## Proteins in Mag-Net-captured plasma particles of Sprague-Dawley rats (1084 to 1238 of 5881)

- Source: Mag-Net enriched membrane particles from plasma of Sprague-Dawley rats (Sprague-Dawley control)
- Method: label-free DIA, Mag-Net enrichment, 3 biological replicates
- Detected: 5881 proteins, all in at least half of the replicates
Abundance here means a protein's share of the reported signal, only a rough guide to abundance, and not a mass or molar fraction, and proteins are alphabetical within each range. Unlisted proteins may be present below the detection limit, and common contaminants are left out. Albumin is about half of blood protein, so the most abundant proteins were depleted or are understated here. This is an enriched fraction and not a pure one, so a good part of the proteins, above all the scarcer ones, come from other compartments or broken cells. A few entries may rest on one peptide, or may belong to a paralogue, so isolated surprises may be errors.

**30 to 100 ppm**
gene name	protein name	usual location
Acaca	Acetyl-CoA carboxylase 1	cytoplasm and cytosol
Acbd3	Golgi resident protein GCP60	Golgi and mitochondrion
Adgrl4	Adhesion G protein-coupled receptor L4	cell membrane
Agpat5	1-acylglycerol-3-phosphate O-acyltransferase 5	
Aimp1	Aminoacyl tRNA synthetase complex-interacting multifunctional protein 1	
Aldh4a1	Delta-1-pyrroline-5-carboxylate dehydrogenase, mitochondrial	mitochondrion
Angpt1	Angiopoietin-1	secreted
Angptl8	Angiopoietin-like 8	
Antxr2	Anthrax toxin receptor	
Anxa7	Annexin	
Ap1g1	AP-1 complex subunit gamma	
Ap1s1	AP complex subunit sigma	
Ap2a1	AP-2 complex subunit alpha	
Aplp2	Amyloid beta precursor like protein 2	membrane
Arf4	ADP-ribosylation factor 4	Golgi and membrane
Arhgap10	Rho GTPase activating protein 10	
Arih1	RBR-type E3 ubiquitin transferase	
Arrb1	Beta-arrestin-1	cytoplasm and nucleus
Ascc3	Activating signal cointegrator 1 complex subunit 3	nucleus and cytoplasm
Atg3	Ubiquitin-like-conjugating enzyme ATG3	cytoplasm
Atp5pd	ATP synthase peripheral stalk subunit d, mitochondrial	mitochondrion
Atp6v0a1	V-type proton ATPase 116 kDa subunit a 1	cytoplasmic vesicle and clathrin-coated vesicle membrane
Atp8b1	Phospholipid-transporting ATPase IC	cell membrane and apical cell membrane
Babam2	BRISC and BRCA1-A complex member 2	cytoplasm and nucleus
Bcat2	Branched-chain-amino-acid aminotransferase, mitochondrial	mitochondrion
Cc2d1a	Coiled-coil and C2 domain-containing protein 1A	cytoplasm and nucleus
Cdc23	Cell division cycle 23	
Clk2	Secretory carrier-associated membrane protein	
Cmpk1	UMP-CMP kinase	nucleus and cytoplasm
Cops6	COP9 signalosome complex subunit 6	
Coro7	Coronin-7	Golgi and cytoplasmic vesicle
Ctsz	Cathepsin Z	secreted
Cyria	CYFIP related Rac1 interactor A	
Daglb	Diacylglycerol lipase-beta	cell membrane
Dars1	Aspartate--tRNA ligase, cytoplasmic	cytoplasm
Dchs1	Protocadherin-16	cell membrane
Dld	Dihydrolipoyl dehydrogenase, mitochondrial	mitochondrion and nucleus
Dlgap4	Disks large-associated protein 4	membrane
Dnaja4	DnaJ (Hsp40) homolog, subfamily A, member 4	
Dock7	Dedicator of cytokinesis 7	
Drg2	Developmentally regulated GTP binding protein 2	
Dspp	Dentin sialophosphoprotein	secreted and extracellular space
Dync1i2	Cytoplasmic dynein 1 intermediate chain 2	cytoplasm and cytoskeleton
Ehd4	EH-domain containing 4	
Eif3i	Eukaryotic translation initiation factor 3 subunit I	cytoplasm
Eif3k	Eukaryotic translation initiation factor 3 subunit K	
ENSRNOG00000064670	Ig-like domain-containing protein	
ENSRNOG00000069088	Ig-like domain-containing protein	
Ephx1	Epoxide hydrolase 1	microsome membrane and endoplasmic reticulum
Eps15	Epidermal growth factor receptor pathway substrate 15	
Erp44	Endoplasmic reticulum protein 44	
Esam	Endothelial cell-selective adhesion molecule	cell junction and adherens junction
Etfb	Electron transfer flavoprotein subunit beta	mitochondrion
Fam114a2	Family with sequence similarity 114, member A2	
Fam120a	Family with sequence similarity 120A	
Fgfr1op2	FGFR1 oncogene partner 2 homolog	cytoplasm
Fry	FRY microtubule binding protein	
Gas2l1	Growth arrest-specific 2 like 1	
Gas6	Growth arrest-specific protein 6	secreted
Gdpd2	Glycerophosphodiester phosphodiesterase domain containing 2	
Golga2	Golgin subfamily A member 2	Golgi and endoplasmic reticulum
Golm1	Golgi membrane protein 1	
Hm13	Histocompatibility minor 13	
Htt	Huntingtin	cytoplasm and nucleus
Iars1	isoleucine--tRNA ligase	
Ifi47	Interferon gamma inducible protein 47	
Igfbp3	Insulin-like growth factor-binding protein 3	secreted and nucleus
Impdh2	Inosine-5'-monophosphate dehydrogenase 2	cytoplasm and nucleus
Inpp5d	Phosphatidylinositol 3,4,5-trisphosphate 5-phosphatase 1	cytoplasm and cell membrane
Lamb1	Laminin subunit beta 1	
Lamp2	Lysosome-associated membrane glycoprotein 2	lysosome and endosome membrane
Lima1	LIM domain and actin-binding protein 1	cytoplasm and cell junction
Lman1	Protein ERGIC-53	endoplasmic reticulum and Golgi
Loxl1	Lysyl oxidase homolog	
Lpl	Lipoprotein lipase	cell membrane and secreted
Lrrn4	Leucine rich repeat neuronal 4	
Mcu	Calcium uniporter protein	
Micos13	MICOS complex subunit MIC13	
Mindy1	Ubiquitin carboxyl-terminal hydrolase MINDY-1	
Mthfd2	methenyltetrahydrofolate cyclohydrolase	
Myo9b	Unconventional myosin-IXb	cytoplasm and cell cortex
Ndufa13	NADH dehydrogenase [ubiquinone] 1 alpha subcomplex subunit 13	
Ndufc2	NADH dehydrogenase [ubiquinone] 1 subunit C2	
Notch3	Neurogenic locus notch homolog protein 3	cell membrane and nucleus
Ophn1	Oligophrenin-1	postsynapse and presynapse
Osbp	Oxysterol-binding protein	
P11517	Hemoglobin subunit beta-2	
Pam	Peptidylglycine alpha-amidating monooxygenase	cytoplasmic vesicle and secretory vesicle membrane
Pcyox1	Prenylcysteine oxidase 1	lysosome
Pdap1	28 kDa heat- and acid-stable phosphoprotein	
Pdcd5	Programmed cell death 5	
Pdxdc1	Pyridoxal-dependent decarboxylase domain containing 1	
Pfkm	ATP-dependent 6-phosphofructokinase, muscle type	cytoplasm
Pgrmc2	Membrane-associated progesterone receptor component 2	membrane and nucleus
Pitpnm2	Phosphatidylinositol transfer protein, membrane-associated 2	
Pkhd1l1	PKHD1 like 1	
Plxnb2	Plexin B2	
Pm20d1	Peptidase M20 domain containing 1	
Ppp1cc	Serine/threonine-protein phosphatase PP1-gamma catalytic subunit	cytoplasm and nucleus
Ppp2r5c	Serine/threonine-protein phosphatase 2A 56 kDa regulatory subunit	
Prdx4	Peroxiredoxin-4	cytoplasm and endoplasmic reticulum
Psmd11	26S proteasome non-ATPase regulatory subunit 11	nucleus and cytoplasm
Psmd6	Proteasome 26S subunit, non-ATPase 6	
Psmd8	26S proteasome non-ATPase regulatory subunit 8	
Ptk2b	Protein-tyrosine kinase 2-beta	cytoplasm and perinuclear region
Qsox1	Sulfhydryl oxidase 1	Golgi and secreted
Rab21	Ras-related protein Rab-21	endoplasmic reticulum and Golgi
Rab31	Ras-related protein Rab-31	early endosome and Golgi
Rab3gap2	Rab3 GTPase-activating protein non-catalytic subunit	cytoplasm and endoplasmic reticulum
Rac2	Rac family small GTPase 2	
Ran	GTP-binding nuclear protein Ran	nucleus and cytoplasm
Rarres1	Retinoic acid receptor responder (Tazarotene induced) 1	
Rbpms2	RNA binding protein, mRNA processing factor 2	cytoplasm and nucleus
Reep2	Receptor expression-enhancing protein	
RGD1563231	Similar to immunoglobulin kappa-chain VK-1	
Rhof	Ras homolog family member F, filopodia associated	
Rock1	Rho-associated protein kinase 1	cytoplasm and cytoskeleton
Rps21	Small ribosomal subunit protein eS21	cytoplasm and cytosol
Rpsa	Small ribosomal subunit protein uS2	cell membrane and cytoplasm
Scamp1	Secretory carrier-associated membrane protein 1	Golgi and recycling endosome membrane
Sdcbp	Syntenin-1	cell junction and focal adhesion
Sec61a1	Protein transport protein Sec61 subunit alpha isoform 1	endoplasmic reticulum
Sec62	Translocation protein SEC62	
Sh3bgrl3	SH3 domain-binding glutamic acid-rich-like protein 3	cytoplasm and cytosol
Slc12a2	Solute carrier family 12 member 2	
Slc16a1	Monocarboxylate transporter 1	cell membrane and basolateral cell membrane
Slc18a2	Synaptic vesicular amine transporter	cytoplasmic vesicle and secretory vesicle
Slc25a11	Mitochondrial 2-oxoglutarate/malate carrier protein	mitochondrion
Slc40a1	Ferroportin	cell membrane and basolateral cell membrane
Sptb	Spectrin beta chain	
Sqle	Squalene monooxygenase	microsome membrane and endoplasmic reticulum
Stip1	Stress-induced-phosphoprotein 1	cytoplasm and nucleus
Stk25	Serine/threonine kinase 25	
Stk3	Serine/threonine-protein kinase 3	cytoplasm and nucleus
Strn3	Striatin-3	cytoplasm and membrane
Sucla2	Succinate--CoA ligase	
Suclg1	Succinate--CoA ligase [ADP/GDP-forming] subunit alpha, mitochondrial	mitochondrion
Suclg2	Succinate--CoA ligase	
Syne3	Spectrin repeat containing, nuclear envelope family member 3	
Tbc1d15	TBC1 domain family, member 15	
Tor4a	Torsin family 4, member A	
Tpp2	Tripeptidyl-peptidase 2	cytoplasm and nucleus
Tpst2	Protein-tyrosine sulfotransferase 2	Golgi
Trappc3	Trafficking protein particle complex subunit 3	Golgi and endoplasmic reticulum
Tsc22d4	TSC22 domain family protein 4	nucleus and cytoplasm
Tspan13	Tetraspanin-13	membrane
Uba5	Ubiquitin-like modifier-activating enzyme 5	cytoplasm and nucleus
Ube4a	Ubiquitin conjugation factor E4 A	cytoplasm
Ubl4a	Ubiquitin-like protein 4A	cytoplasm and cytosol
Ubr3	E3 ubiquitin-protein ligase	
Ufm1	Ubiquitin-fold modifier 1	nucleus and cytoplasm
Unc45a	Protein unc-45 homolog A	cytoplasm and perinuclear region
Vat1	Synaptic vesicle membrane protein VAT-1 homolog	cytoplasm and mitochondrion
Vav3	Vav guanine nucleotide exchange factor 3	
Xpo1	Exportin-1	cytoplasm and nucleus